TG 18:1_18:2_8:0

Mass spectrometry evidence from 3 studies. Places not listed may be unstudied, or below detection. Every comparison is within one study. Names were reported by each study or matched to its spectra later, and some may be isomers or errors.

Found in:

blood plasma (Homo sapiens) — 1 study
inguinal adipose tissue (Mus musculus) — 1 study
perigonadal adipose tissue (Mus musculus) — 1 study
liver (Mus musculus) — 1 study
liver tumor (Mus musculus) — 1 study